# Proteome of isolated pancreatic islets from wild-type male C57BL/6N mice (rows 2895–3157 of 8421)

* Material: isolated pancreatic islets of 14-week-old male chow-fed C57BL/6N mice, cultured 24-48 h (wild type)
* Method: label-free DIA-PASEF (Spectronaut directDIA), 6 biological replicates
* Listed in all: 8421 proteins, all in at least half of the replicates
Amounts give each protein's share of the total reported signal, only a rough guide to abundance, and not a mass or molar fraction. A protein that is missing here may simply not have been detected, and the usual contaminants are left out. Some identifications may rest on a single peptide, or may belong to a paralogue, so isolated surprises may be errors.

* Sumo1 (Small ubiquitin-related modifier 1) | 52 ppm
* Cxadr (Coxsackievirus and adenovirus receptor homolog) | 52 ppm
* Terf2 (Telomeric repeat-binding factor 2) | 52 ppm
* Rwdd1 (RWD domain-containing protein 1) | 52 ppm
* Nudcd1 (NudC domain-containing protein 1) | 52 ppm
* Kdelr2 (ER lumen protein-retaining receptor 2) | 52 ppm
* Coa7 (Cytochrome c oxidase assembly factor 7) | 52 ppm
* Tmem33 (Transmembrane protein 33) | 52 ppm
* Mrpl23 (Large ribosomal subunit protein uL23m) | 52 ppm
* Tsen34 (tRNA-splicing endonuclease subunit Sen34) | 52 ppm
* Aacs (Acetoacetyl-CoA synthetase) | 52 ppm
* Inpp4a (Inositol polyphosphate-4-phosphatase type I A) | 52 ppm
* Prkar2a (cAMP-dependent protein kinase type II-alpha regulatory subunit) | 52 ppm
* Camsap1 (Calmodulin-regulated spectrin-associated protein 1) | 52 ppm
* Ppp1r21 (Protein phosphatase 1 regulatory subunit 21) | 52 ppm
* Suco (SUN domain-containing ossification factor) | 52 ppm
* Sun1 (SUN domain-containing protein 1) | 52 ppm
* Cyb5r1 (NADH-cytochrome b5 reductase 1) | 52 ppm
* Thoc6 (THO complex subunit 6 homolog) | 52 ppm
* Kyat1 (Kynurenine--oxoglutarate transaminase 1) | 52 ppm
* Cpne3 (Copine-3) | 52 ppm
* Naa30 (N-alpha-acetyltransferase 30) | 52 ppm
* Rock2 (Rho-associated protein kinase 2) | 52 ppm
* Rbm47 (RNA-binding protein 47) | 51 ppm
* Cdk4 (Cyclin-dependent kinase 4) | 51 ppm
* Trmt6 (tRNA (adenine(58)-N(1))-methyltransferase non-catalytic subunit TRM6) | 51 ppm
* Oxnad1 (Oxidoreductase NAD-binding domain-containing protein 1) | 51 ppm
* Ubqln4 (Ubiquilin-4) | 51 ppm
* Baiap2l1 (BAR/IMD domain-containing adapter protein 2-like 1) | 51 ppm
* Msmo1 (Methylsterol monooxygenase 1) | 51 ppm
* Commd3 (COMM domain-containing protein 3) | 51 ppm
* Cpm (Carboxypeptidase M) | 51 ppm
* Vstm2l (V-set and transmembrane domain-containing protein 2-like protein) | 51 ppm
* Gfm1 (Elongation factor G, mitochondrial) | 51 ppm
* Il1rap (Interleukin-1 receptor accessory protein) | 51 ppm
* Bsg (Basigin) | 51 ppm
* Tmem97 (Sigma intracellular receptor 2) | 51 ppm
* Fgb (Fibrinogen beta chain) | 51 ppm
* H2-D1 (H-2 class I histocompatibility antigen, D-B alpha chain) | 51 ppm
* Clasp1 (CLIP-associating protein 1) | 51 ppm
* Sh3gl2 (Endophilin-A1) | 51 ppm
* Ttc39a (Tetratricopeptide repeat protein 39A) | 51 ppm
* Ano10 (Anoctamin-10) | 51 ppm
* Smug1 (Single-strand selective monofunctional uracil DNA glycosylase) | 51 ppm
* Ern1 (Serine/threonine-protein kinase/endoribonuclease IRE1) | 51 ppm
* Denr (Density-regulated protein) | 51 ppm
* Iws1 (Protein IWS1 homolog) | 51 ppm
* Yif1a (Protein YIF1A) | 50 ppm
* Tap1 (Antigen peptide transporter 1) | 50 ppm
* Nemf (Ribosome quality control complex subunit NEMF) | 50 ppm
* Osbpl8 (Oxysterol-binding protein-related protein 8) | 50 ppm
* Atg4b (Cysteine protease ATG4B) | 50 ppm
* Arhgdib (Rho GDP-dissociation inhibitor 2) | 50 ppm
* Fam135a (Protein FAM135A) | 50 ppm
* Stam (Signal transducing adapter molecule 1) | 50 ppm
* Mrpl39 (Large ribosomal subunit protein mL39) | 50 ppm
* Map1lc3a (Microtubule-associated protein 1 light chain 3 alpha) | 50 ppm
* Commd4 (COMM domain-containing protein 4) | 50 ppm
* Madd (MAP kinase-activating death domain protein) | 50 ppm
* Washc4 (WASH complex subunit 4) | 50 ppm
* Slc30a9 (Proton-coupled zinc antiporter SLC30A9, mitochondrial) | 50 ppm
* Fbxo6 (F-box only protein 6) | 50 ppm
* Lims1 (LIM and senescent cell antigen-like-containing domain protein 1) | 50 ppm
* Sult1c2 (Sulfotransferase 1C2) | 50 ppm
* Hars2 (Histidine--tRNA ligase, mitochondrial) | 50 ppm
* Eif4e2 (Eukaryotic translation initiation factor 4E type 2) | 50 ppm
* Supt4h1a/Supt4h1b (Transcription elongation factor SPT4-A) | 50 ppm
* Tbc1d9b (TBC1 domain family member 9B) | 50 ppm
* Atg16l1 (Autophagy-related protein 16-1) | 50 ppm
* Cgn (Cingulin) | 50 ppm
* Bzw1 (eIF5-mimic protein 2) | 50 ppm
* Ift20 (Intraflagellar transport protein 20 homolog) | 50 ppm
* Plpp5 (Phospholipid phosphatase 5) | 50 ppm
* Pnliprp1 (Inactive pancreatic lipase-related protein 1) | 50 ppm
* Micos13 (MICOS complex subunit MIC13) | 50 ppm
* H1-2 (Histone H1.2) | 50 ppm
* Nelfe (Negative elongation factor E) | 49 ppm
* Adss2 (Adenylosuccinate synthetase isozyme 2) | 49 ppm
* Pelo (Protein pelota homolog) | 49 ppm
* Gatad2b (Transcriptional repressor p66-beta) | 49 ppm
* Cfap57 (Cilia- and flagella-associated protein 57) | 49 ppm, detected in 4 of 6
* Qtrt1 (Queuine tRNA-ribosyltransferase catalytic subunit 1) | 49 ppm
* Iqgap2 (Ras GTPase-activating-like protein IQGAP2) | 49 ppm
* Anapc1 (Anaphase-promoting complex subunit 1) | 49 ppm
* Naa35 (N-alpha-acetyltransferase 35, NatC auxiliary subunit) | 49 ppm
* Trmt5 (tRNA (guanine(37)-N(1))-methyltransferase) | 49 ppm
* Selenoh (Selenoprotein H) | 49 ppm
* Thoc5 (THO complex subunit 5 homolog) | 49 ppm
* Slc44a1 (Choline transporter-like protein 1) | 49 ppm
* Ube2g1 (Ubiquitin-conjugating enzyme E2 G1) | 49 ppm
* Fam234a (Protein FAM234A) | 49 ppm
* Nudt16 (U8 snoRNA-decapping enzyme) | 49 ppm
* Trip12 (E3 ubiquitin-protein ligase TRIP12) | 49 ppm
* Gnat2 (Guanine nucleotide-binding protein G(t) subunit alpha-2) | 49 ppm
* Slc35a1 (CMP-sialic acid transporter) | 49 ppm
* Acot8 (Acyl-coenzyme A thioesterase 8) | 49 ppm
* Tbc1d7 (TBC1 domain family member 7) | 49 ppm
* Prkab1 (5'-AMP-activated protein kinase subunit beta-1) | 49 ppm
* Sh3bp5l (SH3 domain-binding protein 5-like) | 49 ppm
* Trir (Telomerase RNA component interacting RNase) | 49 ppm
* Pkdcc (Extracellular tyrosine-protein kinase PKDCC) | 49 ppm
* Sin3a (Paired amphipathic helix protein Sin3a) | 49 ppm
* Trip4 (Activating signal cointegrator 1) | 49 ppm
* Rapgef4 (Rap guanine nucleotide exchange factor 4) | 49 ppm
* Ccny (Cyclin-Y) | 49 ppm
* Palmd (Palmdelphin) | 49 ppm, detected in 4 of 6
* Adpgk (ADP-dependent glucokinase) | 49 ppm
* Dgke (Diacylglycerol kinase epsilon) | 49 ppm
* Nrf1 (Nuclear respiratory factor 1) | 49 ppm
* Tcof1 (Treacle protein) | 49 ppm
* Fntb (Protein farnesyltransferase subunit beta) | 49 ppm
* Surf1 (Surfeit locus protein 1) | 49 ppm
* Cldn4 (Claudin-4) | 48 ppm
* Wdfy1 (WD repeat and FYVE domain-containing protein 1) | 48 ppm
* Irgm1 (Immunity-related GTPase family M protein 1) | 48 ppm
* Psme4 (Proteasome activator complex subunit 4) | 48 ppm
* Cd81 (CD81 antigen) | 48 ppm
* Pik3c2a (Phosphatidylinositol 4-phosphate 3-kinase C2 domain-containing subunit alpha) | 48 ppm
* Ppie (Peptidyl-prolyl cis-trans isomerase E) | 48 ppm
* Jup (Junction plakoglobin) | 48 ppm
* Gtf2f1 (General transcription factor IIF subunit 1) | 48 ppm
* Cep170b (Centrosomal protein of 170 kDa protein B) | 48 ppm
* Mtmr6 (Phosphatidylinositol-3,5-bisphosphate 3-phosphatase MTMR6) | 48 ppm
* Vps16 (Vacuolar protein sorting-associated protein 16 homolog) | 48 ppm
* Pgap3 (GPI-specific phospholipase A2-like PGAP3) | 48 ppm
* Fam174b (Membrane protein FAM174B) | 48 ppm
* Tapt1 (Transmembrane anterior posterior transformation protein 1) | 48 ppm
* Ccz1 (Vacuolar fusion protein CCZ1 homolog) | 48 ppm
* Uap1 (UDP-N-acetylhexosamine pyrophosphorylase) | 48 ppm
* Mrps30 (Large ribosomal subunit protein mL65) | 48 ppm
* Q91WE4 (UPF0729 protein C18orf32 homolog) | 48 ppm
* Dcaf11 (DDB1- and CUL4-associated factor 11) | 48 ppm
* Chmp7 (Charged multivesicular body protein 7) | 48 ppm
* Cadm1 (Cell adhesion molecule 1) | 48 ppm
* Hspb1 (Heat shock protein beta-1) | 48 ppm
* Cdc73 (Parafibromin) | 48 ppm
* Mgat2 (Alpha-1,6-mannosyl-glycoprotein 2-beta-N-acetylglucosaminyltransferase) | 48 ppm
* Rbpms (RNA-binding protein with multiple splicing) | 48 ppm
* Gfpt2 (Glutamine--fructose-6-phosphate aminotransferase [isomerizing] 2) | 48 ppm
* Gpx2 (Glutathione peroxidase 2) | 48 ppm
* Mrps31 (Small ribosomal subunit protein mS31) | 48 ppm
* Slc49a4 (Solute carrier family 49 member 4) | 48 ppm
* Drg1 (Developmentally-regulated GTP-binding protein 1) | 48 ppm
* Uchl3 (Ubiquitin carboxyl-terminal hydrolase isozyme L3) | 48 ppm
* Ttc19 (Tetratricopeptide repeat protein 19, mitochondrial) | 48 ppm
* Thbs4 (Thrombospondin-4) | 48 ppm
* Otud7a (OTU domain-containing protein 7A) | 48 ppm, detected in 5 of 6
* Qrich1 (Transcriptional regulator QRICH1) | 48 ppm
* Xrn1 (5'-3' exoribonuclease 1) | 47 ppm
* Vti1a (Vesicle transport through interaction with t-SNAREs homolog 1A) | 47 ppm
* Cryba2 (Beta-crystallin A2) | 47 ppm
* Tma7 (Translation machinery-associated protein 7) | 47 ppm
* Acp2 (Lysosomal acid phosphatase) | 47 ppm
* Tmem214 (Transmembrane protein 214) | 47 ppm
* Mrpl19 (Large ribosomal subunit protein bL19m) | 47 ppm
* Vps51 (Vacuolar protein sorting-associated protein 51 homolog) | 47 ppm
* Nadk2 (NAD kinase 2, mitochondrial) | 47 ppm
* Ash2l (Set1/Ash2 histone methyltransferase complex subunit ASH2) | 47 ppm
* Rwdd4 (RWD domain-containing protein 4) | 47 ppm
* Kpna1 (Importin subunit alpha-5) | 47 ppm
* Rpl37a (Large ribosomal subunit protein eL43) | 47 ppm
* Tcf25 (Ribosome quality control complex subunit TCF25) | 47 ppm
* Elp4 (Elongator complex protein 4) | 47 ppm
* Dennd11 (DENN domain-containing protein 11) | 47 ppm
* Commd2 (COMM domain-containing protein 2) | 47 ppm
* Cd82 (CD82 antigen) | 47 ppm
* Washc1 (WASH complex subunit 1) | 47 ppm
* Mta1 (Metastasis-associated protein MTA1) | 47 ppm
* Ggt7 (Glutathione hydrolase 7) | 47 ppm
* Itpr1 (Inositol 1,4,5-trisphosphate-gated calcium channel ITPR1) | 47 ppm
* Ttc39b (Tetratricopeptide repeat protein 39B) | 47 ppm
* Ddx18 (ATP-dependent RNA helicase DDX18) | 47 ppm
* Gopc (Golgi-associated PDZ and coiled-coil motif-containing protein) | 47 ppm
* Tnks1bp1 (182 kDa tankyrase-1-binding protein) | 47 ppm
* Ago1 (Protein argonaute-1) | 47 ppm
* Atrx (Transcriptional regulator ATRX) | 47 ppm
* Nrm (Nurim) | 47 ppm
* Exoc2 (Exocyst complex component 2) | 47 ppm
* Ddhd2 (Triacylglycerol hydrolase DDHD2) | 47 ppm
* Gnl3l (Guanine nucleotide-binding protein-like 3-like protein) | 47 ppm
* Gar1 (H/ACA ribonucleoprotein complex subunit 1) | 47 ppm
* Fcsk (L-fucose kinase) | 47 ppm
* Slc27a1 (Long-chain fatty acid transport protein 1) | 47 ppm
* Mical3 ([F-actin]-monooxygenase MICAL3) | 47 ppm
* Rhbdd1 (Rhomboid-related protein 4) | 47 ppm
* Satb2 (DNA-binding protein SATB2) | 47 ppm, detected in 5 of 6
* Clptm1 (Putative lipid scramblase CLPTM1) | 47 ppm
* Them6 (Protein THEM6) | 47 ppm
* Yipf3 (Protein YIPF3) | 47 ppm
* Reps1 (RalBP1-associated Eps domain-containing protein 1) | 47 ppm
* Slc25a20 (Mitochondrial carnitine/acylcarnitine carrier protein) | 47 ppm
* Cbx5 (Chromobox protein homolog 5) | 46 ppm
* Ccdc25 (Coiled-coil domain-containing protein 25) | 46 ppm
* Sec24a (Protein transport protein Sec24A) | 46 ppm
* Pcnp (PEST proteolytic signal-containing nuclear protein) | 46 ppm
* Mycbp2 (E3 ubiquitin-protein ligase MYCBP2) | 46 ppm
* Ubl4b (Ubiquitin-like protein 4B) | 46 ppm, detected in 5 of 6
* Ogfr (Opioid growth factor receptor) | 46 ppm
* Sgsm3 (Small G protein signaling modulator 3) | 46 ppm
* Morf4l1 (Mortality factor 4-like protein 1) | 46 ppm
* Parp4 (Protein mono-ADP-ribosyltransferase PARP4) | 46 ppm
* Gyg1 (Glycogenin-1) | 46 ppm
* Strn (Striatin) | 46 ppm
* Rragc (Ras-related GTP-binding protein C) | 46 ppm
* Pnpo (Pyridoxine-5'-phosphate oxidase) | 46 ppm
* Cd2bp2 (CD2 antigen cytoplasmic tail-binding protein 2) | 46 ppm
* Ankrd17 (Ankyrin repeat domain-containing protein 17) | 46 ppm
* Tsc1 (Hamartin) | 46 ppm
* Tab1 (TGF-beta-activated kinase 1 and MAP3K7-binding protein 1) | 46 ppm
* Mrpl41 (Large ribosomal subunit protein mL41) | 46 ppm
* Mtnd5 (NADH-ubiquinone oxidoreductase chain 5) | 46 ppm
* Carmil1 (F-actin-uncapping protein LRRC16A) | 46 ppm
* Gpld1 (Phosphatidylinositol-glycan-specific phospholipase D) | 46 ppm
* Pik3c3 (Phosphatidylinositol 3-kinase catalytic subunit type 3) | 46 ppm
* Mios (GATOR2 complex protein MIOS) | 46 ppm
* Tmbim6 (Bax inhibitor 1) | 46 ppm
* Rabep2 (Rab GTPase-binding effector protein 2) | 46 ppm
* Snx17 (Sorting nexin-17) | 46 ppm
* Raver1 (Ribonucleoprotein PTB-binding 1) | 46 ppm
* Tbc1d1 (TBC1 domain family member 1) | 46 ppm
* Pdcl (Phosducin-like protein) | 46 ppm
* Dnajb6 (DnaJ homolog subfamily B member 6) | 46 ppm
* Skt (Sickle tail protein) | 46 ppm
* Rbm26 (RNA-binding protein 26) | 46 ppm
* Col2a1 (Collagen alpha-1(II) chain) | 46 ppm
* Wls (Protein wntless homolog) | 46 ppm
* Sqle (Squalene monooxygenase) | 45 ppm
* Immp1l (Mitochondrial inner membrane protease subunit 1) | 45 ppm
* Wrnip1 (ATPase WRNIP1) | 45 ppm
* Tsnax (Translin-associated protein X) | 45 ppm
* Ssu72 (RNA polymerase II subunit A C-terminal domain phosphatase SSU72) | 45 ppm
* Cog3 (Conserved oligomeric Golgi complex subunit 3) | 45 ppm
* Acad8 (Isobutyryl-CoA dehydrogenase, mitochondrial) | 45 ppm
* Dtd1 (D-aminoacyl-tRNA deacylase 1) | 45 ppm
* Pggt1b (Geranylgeranyl transferase type-1 subunit beta) | 45 ppm
* Arfrp1 (ADP-ribosylation factor-related protein 1) | 45 ppm
* Crat (Carnitine O-acetyltransferase) | 45 ppm
* Stard3nl (STARD3 N-terminal-like protein) | 45 ppm
* Q9CRC3 (UPF0235 protein C15orf40 homolog) | 45 ppm
* Mrpl28 (Large ribosomal subunit protein bL28m) | 45 ppm
* Parp12 (Protein mono-ADP-ribosyltransferase PARP12) | 45 ppm
* Cdk11b (Cyclin-dependent kinase 11B) | 45 ppm
* Dcaf7 (DDB1- and CUL4-associated factor 7) | 45 ppm
* Ctso (Cathepsin O) | 45 ppm
* Mix23 (Protein MIX23) | 45 ppm
* Elp5 (Elongator complex protein 5) | 45 ppm
* Pcsk9 (Proprotein convertase subtilisin/kexin type 9) | 45 ppm
* Uck1 (Uridine-cytidine kinase 1) | 45 ppm
* Larp7 (La-related protein 7) | 45 ppm
* Snx3 (Sorting nexin-3) | 45 ppm
* Gng2 (Guanine nucleotide-binding protein G(I)/G(S)/G(O) subunit gamma-2) | 45 ppm
* Cherp (Calcium homeostasis endoplasmic reticulum protein) | 45 ppm
* Pip4p2 (Type 2 phosphatidylinositol 4,5-bisphosphate 4-phosphatase) | 45 ppm
* Fmod (Fibromodulin) | 45 ppm
* Ctr9 (RNA polymerase-associated protein CTR9 homolog) | 45 ppm
* Pitpnm2 (Membrane-associated phosphatidylinositol transfer protein 2) | 45 ppm
* Vmac (Vimentin-type intermediate filament-associated coiled-coil protein) | 45 ppm
* Atg7 (Ubiquitin-like modifier-activating enzyme ATG7) | 45 ppm
* Rbx1 (E3 ubiquitin-protein ligase RBX1) | 45 ppm
* Nop2 (28S rRNA (cytosine-C(5))-methyltransferase) | 45 ppm
* Castor2 (Cytosolic arginine sensor for mTORC1 subunit 2) | 45 ppm
* Inip (SOSS complex subunit C) | 45 ppm
* Vps37a (Vacuolar protein sorting-associated protein 37A) | 45 ppm